UDP-glucuronic acid decarboxylase 1 (Uxs1), Rattus norvegicus

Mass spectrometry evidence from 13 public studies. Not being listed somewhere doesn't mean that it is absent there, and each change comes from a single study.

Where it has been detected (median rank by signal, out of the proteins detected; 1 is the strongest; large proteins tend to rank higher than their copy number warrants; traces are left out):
bone marrow mesenchymal stromal cells — #520 of 7300 (1 study)
R28 cells — #1700 of 4200 (1 study)
heart ventricle — #1300 of 2100 (1 study)
cultured neuronal cells — #2600 of 6300 (1 study)
INS-1 832/13 cells — #2000 of 3200 (1 study)
neurointermediate lobe of pituitary — #3200 of 7400 (2 studies, 3100 to 3400)
RCS cells — #2300 of 3400 (1 study)
INS-1E cells — #4000 of 10000 (1 study)
submandibular gland — #3100 of 4700 (1 study)

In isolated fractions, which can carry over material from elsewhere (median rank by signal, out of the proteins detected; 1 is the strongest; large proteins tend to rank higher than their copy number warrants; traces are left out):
cultured neuronal cells, culture medium — #780 of 2900 (1 study)
L6 myoblasts, membranes — #1300 of 6200 (1 study)
INS-1E cells, membranes — #2000 of 9300 (1 study)
INS-1E cells, nucleus — #2500 of 9300 (1 study)

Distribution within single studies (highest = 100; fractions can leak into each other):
fractions of INS-1E cells: membranes 100, nucleus 73, whole 36, cytoplasm 3

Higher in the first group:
neonatal rat ventricular myocytes in culture | Tbx18 transduction vs GFP transduction | 1.4-fold (n=5)

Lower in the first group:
membrane-enriched fraction of rat L6 myoblast cell line differentiated into myotubes | 3 days of differentiation vs undifferentiated myoblasts | 1.6-fold (n=3)
membrane-enriched fraction of rat L6 myoblast cell line differentiated into myotubes | 7-day myotubes vs undifferentiated myoblasts | 1.6-fold (n=3)
rat alveolar macrophage NR8383 cells | iE-DAP (24 h) vs untreated | 1.5-fold (n=4)

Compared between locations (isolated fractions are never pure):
Rattus norvegicus INS-1E cells | cytoplasm vs total lysate | 13-fold lower (n=3)
Rattus norvegicus INS-1E cells | membrane fraction vs total lysate | 2.2-fold higher (n=3)
Rattus norvegicus INS-1E cells | nucleus vs total lysate | 1.9-fold higher (n=3)